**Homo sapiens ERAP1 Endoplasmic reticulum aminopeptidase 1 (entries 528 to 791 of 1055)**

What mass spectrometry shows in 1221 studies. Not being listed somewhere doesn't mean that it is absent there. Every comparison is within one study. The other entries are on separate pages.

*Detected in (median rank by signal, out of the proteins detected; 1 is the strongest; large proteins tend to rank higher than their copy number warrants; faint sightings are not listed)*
• SUIT-2.028 cells  no. 1100 of 1700 (1 study)
• TIG-3 cells  no. 2300 of 6700 (1 study)
• 293T cells (Homo sapiens with Severe acute respiratory syndrome coronavirus 2)  no. 2400 of 7600 (1 study)
• lung adenocarcinoma cells  no. 2300 of 7100 (2 studies, 1900 to 2800)
• myotubes  no. 1400 of 2500 (3 studies, 1300 to 2200)
• right atrium  no. 2000 of 5200 (2 studies, 1900 to 2200)
• iPS cells  no. 1800 of 4300 (3 studies, 1700 to 3700)
• HPAF-II cells  no. 1400 of 2700 (3 studies, 1200 to 1500)
• EGI-1 cells  no. 2100 of 5800 (1 study)
• teratoma  no. 1600 of 3400 (1 study)
• uterine fluid  no. 1400 of 2400 (1 study)
• UMRC-2 cells  no. 1400 of 2400 (1 study)
• LM3 cells  no. 2000 of 5300 (1 study)
• WM239A cells  no. 2400 of 7200 (1 study)
• kidney cortex  no. 1600 of 3100 (3 studies, 560 to 1800)
• KM12L4a cells  no. 2100 of 5600 (1 study)
• HPNE cells  no. 2000 of 4900 (1 study)
• HepAD38 cells  no. 1900 of 4400 (1 study)
• HGEK-16 gingival keratinocytes (Homo sapiens with Aggregatibacter aphrophilus with Aggregatibacter actinomycetemcomitans)  no. 1600 of 3300 (1 study)
• KM12SM cells  no. 2300 of 6700 (1 study)
• HK-2 cells (Homo sapiens with Severe acute respiratory syndrome coronavirus 2)  no. 1900 of 4300 (1 study)
• MCF-7 cells  no. 2300 of 6400 (20 studies, middle half 1700 to 2800)
• SK-HEP-1 cells  no. 1700 of 3600 (1 study)
• A549 cells (Homo sapiens with Influenza A virus)  no. 2400 of 7100 (4 studies, 2000 to 2700)
• SUIT-2 cells  no. 1400 of 2300 (2 studies, 1300 to 1400)
• high-grade glioma  no. 1700 of 3500 (2 studies, 1300 to 2100)
• paraganglioma  no. 1700 of 3500 (1 study)
• EBC-1 cells  no. 2400 of 7100 (1 study)
• P12-ICHIKAWA cells  no. 1700 of 3300 (1 study)
• intrahepatic cholangiocarcinoma cell lines  no. 1500 of 2700 (1 study)
• limbal epithelial stem cells  no. 1800 of 4100 (1 study)
• HGEK-16 gingival keratinocytes (Homo sapiens with Aggregatibacter aphrophilus)  no. 1600 of 3300 (1 study)
• luminal progenitor cells  no. 2200 of 5800 (1 study)
• HFF cells infected with parasites (Toxoplasma gondii with Homo sapiens)  no. 1800 of 4000 (1 study)
• midbrain organoids  no. 2300 of 6300 (1 study)
• olfactory bulb  no. 1600 of 3000 (2 studies)
• Mono-Mac-6 cells  no. 2200 of 6000 (1 study)
• skeletal muscle  no. 1500 of 2800 (10 studies, middle half 980 to 1800)
• cardiac fibroblasts  no. 1600 of 3200 (2 studies, 1400 to 1900)
• interventricular septum  no. 2100 of 5400 (1 study)
• SK-N-BE(2) cells  no. 2400 of 6800 (2 studies, 1800 to 3000)
• kidney tubules  no. 2100 of 5000 (1 study)
• prostate cancer cells  no. 2700 of 8400 (2 studies, 1500 to 3900)
• SK-OV-3 cells  no. 2100 of 4900 (1 study)
• ReN-derived astrocytes  no. 1400 of 2300 (1 study)
• iPSC-derived astrocytes (Homo sapiens with JC polyomavirus)  no. 2600 of 7600 (1 study)
• medulla oblongata  no. 1600 of 2900 (1 study)
• neural progenitor cells  no. 2500 of 7300 (3 studies, 2500 to 4000)
• A549 cells  no. 2500 of 6900 (21 studies, middle half 2200 to 3200)
• jejunal enteroids  no. 2400 of 6700 (1 study)
• brain  no. 2000 of 4500 (4 studies, 1800 to 2300)
• foreskin fibroblasts  no. 1600 of 3000 (3 studies, 970 to 1700)
• LNCaP cells  no. 2400 of 6100 (6 studies, 1200 to 4200)
• MUTZ-3 cells  no. 1900 of 4200 (1 study)
• HFF-1 cells  no. 2100 of 4700 (4 studies, 1500 to 2600)
• myoblasts  no. 1300 of 2000 (1 study)
• RT-112 cells  no. 1500 of 2600 (2 studies, 1400 to 1600)
• PLB-985 cells  no. 2300 of 5900 (1 study)
• pancreatic cancer cells  no. 2400 of 6300 (3 studies, 750 to 3000)
• femoral artery  no. 1800 of 3600 (1 study)
• induced neurons  no. 2600 of 7600 (3 studies, 2200 to 2900)
• intracellular in epithelial cells (Pseudomonas aeruginosa with Homo sapiens)  no. 2000 of 4200 (1 study)
• HGEK-16 gingival keratinocytes  no. 1700 of 3100 (1 study)
• Huh-7 Lunet cells  no. 1600 of 2700 (1 study)
• LS180 cells  no. 3200 of 11000 (1 study)
• keratinocytes  no. 2000 of 4100 (6 studies, 1600 to 2500)
• tumor pericytes  no. 2300 of 5600 (1 study)
• SiHa cells (Homo sapiens with Human papillomavirus type 16)  no. 1900 of 3900 (1 study)
• PEO1 cells  no. 2400 of 6300 (1 study)
• MV4-11 cells  no. 2500 of 6700 (5 studies, 2300 to 2700)
• SW1710 cells  no. 1600 of 2500 (1 study)
• KMS-34 cells  no. 2100 of 4700 (1 study)
• gingival crevicular fluid (Homo sapiens with microbial community)  no. 1500 of 2500 (1 study)
• MM6 cells  no. 2400 of 5900 (1 study)
• OE33 cells  no. 2100 of 4600 (2 studies, 2000 to 2200)
• KGN cells  no. 2000 of 4100 (3 studies, 980 to 2200)
• kidney organoids  no. 1900 of 3800 (2 studies, 1600 to 2200)
• iPSC-derived midbrain progenitor cells  no. 2600 of 6700 (1 study)
• SKOV3-IP1 cells  no. 2500 of 6300 (1 study)
• HEL92.1.7 cells  no. 2400 of 5800 (1 study)
• OVCAR-3 cells  no. 2900 of 8700 (2 studies, 2800 to 3100)
• HFF-1 cells (Homo sapiens with Monkeypox virus)  no. 1700 of 3000 (1 study)
• bone marrow mesenchymal progenitor cells  no. 1900 of 3500 (1 study)
• Tig120 fibroblasts  no. 1900 of 3500 (1 study)
• Patu-T cells  no. 1700 of 2800 (1 study)
• Huh1 cells  no. 2400 of 5900 (2 studies, 1900 to 2900)
• DLD-1 cells  no. 3000 of 8900 (3 studies, 3000 to 3100)
• meninges  no. 1700 of 2800 (2 studies, 1400 to 2000)
• UT-7 cells  no. 2500 of 5900 (1 study)
• NUGC-4 cells  no. 1500 of 2300 (1 study)
• colon organoids  no. 2400 of 5400 (2 studies, 1300 to 3500)
• iPSC-derived neurons  no. 2800 of 7500 (4 studies, 1800 to 3000)
• triple-negative breast cancer cells  no. 1500 of 2300 (1 study)
• neuroepithelial stem cells  no. 1800 of 3200 (1 study)
• bronchial epithelial cells (Homo sapiens with Severe acute respiratory syndrome-related coronavirus)  no. 2400 of 5400 (1 study)
• H4 neuroglioma cells  no. 1900 of 3500 (1 study)
• SU-DIPGXIII cells  no. 1700 of 2600 (1 study)
• skin organoid epidermis  no. 2700 of 7100 (1 study)
• right ventricle myocardium  no. 1700 of 2600 (1 study)
• WPMY-1 cells  no. 1800 of 3100 (1 study)
• white matter  no. 2400 of 5200 (2 studies)
• BE(2)-C cells  no. 2800 of 7400 (1 study)
• LPS141 cells  no. 2700 of 6600 (1 study)
• bronchial epithelial cells  no. 2200 of 4600 (2 studies, 1800 to 2700)
• prostate tumor orthograft (Homo sapiens with Mus musculus)  no. 1800 of 3000 (1 study)
• prostate  no. 1700 of 2500 (3 studies, 590 to 1700)
• BT-20 cells  no. 2600 of 6000 (2 studies, 2500 to 2700)
• MD55A3 cells  no. 2900 of 7700 (1 study)
• urothelial tumor cells  no. 2000 of 3700 (1 study)
• A549 cells (Homo sapiens with Human adenovirus C serotype 5)  no. 2500 of 5600 (1 study)
• hepatic progenitor cells  no. 1900 of 3400 (1 study)
• NCI-H1650 cells  no. 1900 of 3300 (1 study)
• induced pluripotent stem cells  no. 2900 of 7800 (13 studies, middle half 2500 to 3600)
• sperm  no. 2400 of 5000 (3 studies, 1500 to 3000)
• brainstem  no. 2100 of 4000 (1 study)
• HAP1 cells  no. 2800 of 7100 (11 studies, middle half 2500 to 3600)
• bronchial epithelial cells (Homo sapiens with Severe acute respiratory syndrome coronavirus 2)  no. 2500 of 5400 (1 study)
• HMEC-1 cells  no. 2000 of 3300 (1 study)
• iPSC-derived cardiomyocytes  no. 2700 of 6100 (6 studies, 950 to 4200)
• QH cells  no. 2000 of 3500 (1 study)
• prefrontal cortex  no. 3200 of 8500 (1 study)
• VCaP cells  no. 2700 of 6300 (2 studies)
• 143B cells  no. 2300 of 4500 (1 study)
• KM12C cells  no. 2800 of 6800 (1 study)
• OECM-1 cells  no. 2800 of 6700 (1 study)
• H1944 cells  no. 1800 of 2700 (1 study)
• PC-3 and PC-3M cells  no. 1800 of 2600 (1 study)
• HPDE cells  no. 1800 of 2500 (1 study)
• ovarian clear cell carcinoma cells  no. 2800 of 6100 (1 study)
• stratum corneum  no. 2100 of 3500 (1 study)
• SW620 cells  no. 2900 of 6800 (3 studies, 2500 to 3700)
• MIA PaCa-2 cells  no. 2900 of 6800 (5 studies, 1700 to 3900)
• A549 cells (Homo sapiens with Influenza B virus)  no. 2600 of 5300 (1 study)
• stem cell-derived cerebral organoids  no. 2700 of 5600 (1 study)
• AC16 cells  no. 2900 of 6500 (2 studies, 2700 to 3000)
• HEK293A cells  no. 2400 of 4400 (1 study)
• KURAMOCHI cells  no. 2600 of 5100 (1 study)
• prostate cancer organoids  no. 3000 of 7100 (1 study)
• differentiated neurons  no. 2000 of 3200 (1 study)
• telencephalic organoids  no. 2800 of 5900 (1 study)
• MCF10A cells  no. 2900 of 6300 (7 studies, 620 to 3100)
• induced hepatocytes  no. 2800 of 5900 (1 study)
• myocardium  no. 1900 of 2800 (1 study)
• HBEC3-KT cells  no. 2500 of 4600 (1 study)
• HSC-6 cells  no. 2100 of 3200 (1 study)
• HL-60 cells  no. 2700 of 5400 (3 studies, 2500 to 2900)
• double-positive cells  no. 2800 of 5800 (1 study)
• HT-29 cells  no. 3400 of 8300 (4 studies, 3000 to 5000)
• HEL cells  no. 2800 of 5500 (1 study)
• SCC61 cells  no. 2200 of 3300 (1 study)
• dentate gyrus  no. 2600 of 4900 (1 study)
• ECRF24 cells  no. 2200 of 3300 (1 study)
• SH-SY5Y cells  no. 3400 of 8000 (8 studies, middle half 3100 to 4400)
• HCC1937 cells  no. 2400 of 4100 (1 study)
• OCI-AML3 cells  no. 2700 of 5200 (2 studies, 2500 to 2900)
• BeWo b30 cells  no. 2400 of 4000 (1 study)
• BxPC-3 cells  no. 2200 of 3400 (2 studies)
• cerebral cortex  no. 2900 of 5600 (3 studies, 2400 to 3300)
• 22Rv1 cells  no. 3100 of 6300 (4 studies, 2000 to 4100)
• NT2-D1 cells  no. 2700 of 4800 (1 study)
• SUP-T1 cells  no. 2200 of 3100 (1 study)
• parietal cortex  no. 2400 of 3700 (1 study)
• frontal cortex  no. 2500 of 4100 (3 studies, 2400 to 4000)
• soleus muscle  no. 2700 of 4700 (2 studies, 1300 to 4000)
• cardiac microtissue  no. 2300 of 3300 (1 study)
• IMR-90 cells  no. 3400 of 7500 (1 study)
• mammary xenograft tumor (Homo sapiens with Mus musculus)  no. 3600 of 8100 (1 study)
• stem cell-derived islets  no. 2800 of 4700 (1 study)
• hippocampus  no. 2900 of 5000 (2 studies, 2300 to 3400)
• C3A cells  no. 2400 of 3400 (1 study)
• iPSC-derived midbrain dopaminergic neurons  no. 3300 of 6800 (2 studies, 2100 to 4500)
• embryoid bodies  no. 3500 of 7200 (1 study)
• occipital cortex  no. 2500 of 3800 (1 study)
• iPSC-derived cardiac cells  no. 3400 of 6800 (1 study)
• 2-cell embryo  no. 3200 of 6100 (1 study)
• Ishikawa cells  no. 3400 of 6800 (1 study)
• cultured breast cell line  no. 3400 of 6900 (1 study)
• CHME3 cells  no. 2600 of 3800 (1 study)
• A549 cells (Homo sapiens with Severe acute respiratory syndrome coronavirus 2)  no. 3200 of 6000 (2 studies, 2700 to 3800)
• SNU-C5 cells (Homo sapiens with Escherichia coli)  no. 4000 of 9100 (1 study)
• RKO cells  no. 3500 of 7000 (5 studies, 2100 to 3900)
• NCI-H660 cells  no. 4100 of 9500 (1 study)
• iPSC-derived cortical neurons  no. 2900 of 4600 (1 study)
• patient-derived glioblastoma cells  no. 2700 of 4100 (1 study)
• neurons  no. 3200 of 5800 (1 study)
• substantia nigra  no. 3100 of 5200 (1 study)
• ERα-CALUX cells  no. 3000 of 4700 (1 study)
• HCT116 cells  no. 3700 of 7400 (9 studies, middle half 3100 to 4900)
• 451Lu cells  no. 2700 of 4000 (1 study)
• perirhinal cortex  no. 3100 of 4900 (1 study)
• SNU-C5 cells  no. 4000 of 8000 (1 study)
• CA1 region of hippocampus  no. 3300 of 5300 (1 study)
• Merkel cell carcinoma xenograft tumor (Homo sapiens with Mus musculus)  no. 4600 of 11000 (1 study)
• AGS cells  no. 3300 of 5300 (3 studies, 3000 to 3300)
• entorhinal cortex  no. 3100 of 4800 (1 study)
• germinal vesicle oocytes  no. 3500 of 6000 (1 study)
• aortic smooth muscle cells  no. 3300 of 5300 (1 study)
• temporal cortex  no. 3200 of 4800 (2 studies, 2700 to 3700)
• KM12 cells  no. 3400 of 5500 (2 studies, 2300 to 4500)
• GP2d cells  no. 3700 of 6200 (1 study)
• Flp-In T-REx 293 cells  no. 4400 of 8300 (1 study)
• HEK293 Flp-In cells  no. 4400 of 8400 (1 study)
• QBI-293 cells  no. 4100 of 7000 (1 study)
• HEK293 cells  no. 4200 of 7200 (20 studies, middle half 3500 to 4700)
• hippocampal graft (Homo sapiens with Mus musculus)  no. 4400 of 7600 (1 study)
• T-REx-293 cells  no. 4800 of 8900 (1 study)
• Flp-In 293 cells  no. 4500 of 7700 (1 study)
• Mast97 cells  no. 5000 of 8700 (1 study)
• HEK293T cells  no. 4500 of 7300 (13 studies, middle half 4200 to 4700)

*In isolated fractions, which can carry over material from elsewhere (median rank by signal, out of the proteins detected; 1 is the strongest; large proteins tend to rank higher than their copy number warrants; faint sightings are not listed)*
• SUIT-2 cells, culture medium  no. 79 of 1900 (1 study)
• C91/PL cells, virions (Homo sapiens with Human T-lymphotropic virus 1)  no. 95 of 2100 (1 study)
• H2228 cells, culture medium  no. 90 of 1300 (1 study)
• plasma cells, cell surface  no. 150 of 3500 (1 study)
• lung cancer cell lines, culture medium  no. 170 of 4100 (1 study)
• myeloma cell lines, cell surface  no. 92 of 850 (1 study)
• RPMI 8226 cells, cell surface  no. 200 of 2900 (2 studies, 130 to 270)
• TOM-1 cells, cell surface  no. 190 of 2300 (1 study)
• H1703 cells, culture medium  no. 140 of 1100 (1 study)
• myeloma plasma cells, cell surface  no. 190 of 2000 (1 study)
• L363 cells, cell surface  no. 240 of 3000 (1 study)
• SUP-B15 cells, cell surface  no. 220 of 2300 (1 study)
• HNSCC cell lines, culture medium  no. 290 of 3000 (1 study)
• CD138+ myeloma plasma cells, cell surface  no. 120 of 510 (1 study)
• B-ALL cell lines, cell surface  no. 150 of 750 (1 study)
• MDA-MB-468 cells, culture medium  no. 290 of 2400 (1 study)
• metastatic melanoma tissue, extracellular vesicles  no. 460 of 6000 (1 study)
• cancer-associated fibroblasts, culture medium  no. 380 of 4100 (1 study)
• adipocytes, culture medium  no. 240 of 1600 (1 study)
• RT4 cells, amyloid fraction  no. 220 of 1300 (1 study)
• adipocytes, mitochondria  no. 280 of 2000 (1 study)
• colorectal cancer cell lines, culture medium  no. 400 of 4100 (1 study)
• hTERT-RPE1 cells, culture medium  no. 150 of 540 (1 study)
• adipocytes, extracellular vesicles  no. 200 of 920 (1 study)
• Caco-2 cells, culture medium  no. 320 of 2200 (1 study)
• liver, microsomes  no. 430 of 3800 (1 study)
• blood serum, depleted of abundant proteins  no. 200 of 810 (2 studies, 150 to 250)
• PC-3 cells, membranes  no. 480 of 4600 (1 study)
• MDA-MB-231 cells, culture medium  no. 390 of 2700 (3 studies, 210 to 560)
• retina, lysis buffer extract  no. 500 of 4400 (1 study)
• AMO-1 cells, cell surface  no. 380 of 2600 (3 studies, 360 to 440)
• K562 cells, mitochondria soluble fraction  no. 350 of 2200 (1 study)
• JEG-3 cells, extracellular vesicles (Homo sapiens with Zika virus)  no. 310 of 1600 (1 study)
• fibroblasts, organelles  no. 640 of 6700 (1 study)
• fibroblasts, organelles (Homo sapiens with Murine respirovirus)  no. 640 of 6700 (1 study)
• PC-3 cells, extracellular vesicles  no. 480 of 3600 (1 study)
• HBEC34-KT cells, culture medium  no. 570 of 5000 (1 study)
• THP-1 macrophages, lipid droplets  no. 320 of 1600 (1 study)
• ARH-77 cells, cell surface  no. 410 of 2500 (1 study)
• pancreatic cancer cell lines, cell surface  no. 500 of 3600 (1 study)
• SEM cells, cell surface  no. 410 of 2400 (1 study)
• pancreatic cancer cell lines, culture medium  no. 460 of 2900 (2 studies, 240 to 680)
• glomerulus, cellular fraction  no. 420 of 2300 (1 study)
• JEG-3 cells, extracellular vesicles  no. 360 of 1600 (1 study)
• skin, amyloid fibril extract  no. 380 of 1900 (1 study)
• REH cells, cell surface  no. 430 of 2300 (1 study)
• KOPN-8 cells, cell surface  no. 420 of 2100 (1 study)
• trophectoderm stem cells, nanovesicles  no. 420 of 2100 (1 study)
• fibroblasts, culture medium  no. 410 of 1700 (1 study)
• PANC-1 cells, culture medium  no. 390 of 1600 (1 study)
• BV-173 cells, cell surface  no. 500 of 2500 (1 study)
• RS4;11 cells, cell surface  no. 520 of 2600 (1 study)
• umbilical vein endothelial cells, mitochondria (Homo sapiens with Acinetobacter baumannii)  no. 520 of 2600 (1 study)
• blood plasma, depleted of abundant proteins  no. 530 of 2600 (4 studies, 280 to 1300)
• kidney tubulointerstitium, cellular fraction  no. 470 of 2000 (1 study)